## MTURN (Maturin) in Homo sapiens [Q8N3F0]

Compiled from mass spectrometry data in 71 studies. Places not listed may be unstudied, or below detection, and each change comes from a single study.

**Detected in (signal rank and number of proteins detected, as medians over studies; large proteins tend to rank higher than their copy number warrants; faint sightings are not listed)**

neurons — #530 of 5800 (1 study)
double-positive cells — #650 of 5800 (1 study)
telencephalic organoids — #1100 of 5900 (1 study)
red blood cells — #540 of 930 (1 study)
middle temporal gyrus — #1100 of 3200 (1 study)
sensorimotor cortex — #1200 of 3200 (1 study)
subcutaneous adipose tissue — #1400 of 3600 (2 studies, 1000 to 1700)
lymph node perfusate — #870 of 1500 (1 study)
mobilized peripheral blood CD34+ cells — #2100 of 8300 (1 study)
hippocampus — #1300 of 3000 (2 studies, 1300 to 1400)
premotor cortex — #1500 of 3700 (1 study)
SGBS preadipocytes — #1300 of 2600 (1 study)
visceral adipose tissue — #1100 of 1600 (1 study)
white matter — #1300 of 2500 (2 studies, 970 to 1700)
neutrophils — #2200 of 5000 (1 study)
frontal cortex — #1900 of 3700 (4 studies, 810 to 2700)
substantia nigra — #2300 of 5200 (1 study)
breast — #2900 of 7300 (1 study)
blood platelets — #1900 of 3000 (2 studies, 1300 to 2400)
high-grade glioma — #2500 of 4600 (1 study)
motor cortex — #2100 of 3000 (1 study)
cerebral cortex — #2900 of 5600 (3 studies, 2000 to 4300)
brain — #2900 of 5100 (1 study)
synovial fibroblasts — #3200 of 6000 (1 study)
femoral artery — #2500 of 3600 (1 study)
leukemic stem/progenitor cells — #3800 of 7800 (1 study)
cultured adipocytes — #3300 of 6000 (1 study)
HEK293 cells — #4200 of 8400 (2 studies, 2300 to 6200)
MEG-01 cells — #4000 of 7400 (1 study)
cerebral organoids — #4000 of 7200 (4 studies, 3300 to 5000)
kidney tubulointerstitium — #3900 of 6800 (1 study)
bone marrow mesenchymal stromal cells — #4000 of 5800 (1 study)
2-cell embryo — #4100 of 6100 (1 study)
mammary xenograft tumor (Homo sapiens with Mus musculus) — #4800 of 8100 (1 study)
urothelial cells — #4600 of 7500 (1 study)
BT-474 cells — #4800 of 8000 (2 studies, 3500 to 6100)
articular chondrocytes — #4600 of 7200 (1 study)
urothelial cells (Homo sapiens with BK polyomavirus) — #4700 of 7500 (1 study)
SH-SY5Y cells — #5100 of 8500 (2 studies, 4900 to 5300)
HFFF-TERT fibroblasts (Homo sapiens with Human betaherpesvirus 5) — #5000 of 7800 (1 study)
iPSC-derived neuronal cells — #5100 of 7600 (1 study)
medulloblastoma — #5400 of 8200 (1 study)
prefrontal cortex — #5500 of 8500 (1 study)
medulloblastoma tumor — #5400 of 8300 (1 study)
MEL202 R625G-DEG cells — #5500 of 7900 (1 study)
Merkel cell carcinoma xenograft tumor (Homo sapiens with Mus musculus) — #6800 of 11000 (1 study)

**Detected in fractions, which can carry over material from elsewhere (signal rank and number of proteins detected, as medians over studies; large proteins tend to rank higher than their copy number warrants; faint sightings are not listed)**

frontal cortex, sarkosyl-insoluble fraction — #130 of 2100 (1 study)

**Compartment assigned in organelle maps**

cytosol — HEK293 cells, iNeurons

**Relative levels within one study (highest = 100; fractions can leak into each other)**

SK-BR-3 cells 100, HCC1569 cells 62, LCC2 cells 49, MCF7 cells 44, down to HCC1954 cells 26
T47D cells 100, MDA-MB-157 cells 50, HCC1419 cells 42, HCC1143 cells 37, down to MCF7 cells 27
COG-LL-402h cells 100, COG-LL-317 cells 86, CCRF-SB cells 82, MHH-CALL-3 cells 53, down to KOPN-8 cells 4

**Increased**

human A431 epidermoid carcinoma cells; gefitinib (48 h) vs untreated, both with control siRNA: 1.4× (n=3)
human A431 epidermoid carcinoma cells; gefitinib (48 h) vs untreated, both with BCL6 siRNA: 1.4× (n=3)
human ASC/TERT1 adipose-derived mesenchymal stem cells carrying an empty vector; osteogenic induction for 14 days vs growth medium (day 0), mock control cells: 3.7× (n=3)
human ASC/TERT1 adipose-derived mesenchymal stem cells carrying a control shRNA vector; osteogenic induction for 14 days vs growth medium (day 0), control shRNA cells: 3.7× (n=3)
embryoid bodies differentiated from human hi12 iPSCs vs human hi12 induced pluripotent stem cells; embryoid bodies vs iPSCs: 1.8× (n=3)
FACS-sorted erythroid cells from in vitro differentiation of human CD34+ hematopoietic stem and progenitor cells; polychromatophilic stage vs late basophilic stage: 1.5× (n=4)
human GSC456 glioblastoma stem cells; YRDC knockdown vs control knockdown, both in high threonine medium: 1.4× (n=4)
human HCT-116 colon cancer cells; CB093 (24 h) vs DMSO: 12× (n=4)
human HL-60 acute myeloid leukemia cells; venetoclax-azacitidine resistant subline vs parental: quantified only in resistant (n=4)
full-thickness skin biopsies from leg wounds of healthy older adults; 2 days after wounding vs 1 day after wounding: 1.4× (n=14)
intact dorsal forebrain-enriched telencephalic organoids grown from human H9 embryonic stem cells; day 60 vs day 40: 1.5× (n=3)
tissue-engineered human veins; reconditioning with whole blood vs decellularized: 1.9× (n=15)
visceral abdominal adipose tissue of adults; severe obesity vs non-obese controls: 1.7× (n=16)

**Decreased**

surgically resected breast tissue from patients with triple-negative breast cancer; triple-negative breast tumor vs matched adjacent non-tumor tissue: 6.2× (n=9)
human Calu-3 lung adenocarcinoma cells; ancestral SARS-CoV-2 (7 days) vs UV-inactivated ancestral virus: 1.4× (n=3)
human Calu-3 lung adenocarcinoma cells; ancestral SARS-CoV-2 (7 days) vs not infected: 1.3× (n=3)
human Calu-3 lung adenocarcinoma cells; alpha variant SARS-CoV-2 (7 days) vs not infected: 1.5× (n=3)
human HEK293T cells; MG132 vs DMSO in complete medium: 2.1× (n=4)
human HEK293T cells; MG132 vs DMSO in cysteine-free medium: 2.7× (n=4)
human induced pluripotent stem cells 201B7 vs human dermal fibroblasts HDF1388 in culture; iPSC 201B7 vs parental dermal fibroblasts: quantified only in Fibroblasts (n=3)
small extracellular vesicles from the supernatant of human iPSC-derived astrocytes; TNFα and IL-1β stimulation (14 days) vs unstimulated: 2.3× (n=5)

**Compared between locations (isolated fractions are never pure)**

Homo sapiens CD4+ T cells; nucleus vs cytosol, resting cells: 8.5× lower (n=3)
Homo sapiens CD4+ T cells; membrane/organelle fraction vs cytosol, resting cells: 3.4× lower (n=3)
Homo sapiens; hiPS cells vs HEK293 cells, both carrying inducible KRAB-dCas9: quantified only in HEK293 (n=3)
Homo sapiens; hSYN1::dTomato+ neurons vs SOX2::EGFP+ progenitors at day 40: 1.7× higher (n=3)
Homo sapiens; hSYN1::dTomato+ neurons vs SOX2::EGFP+ progenitors at day 120: 1.3× higher (n=3)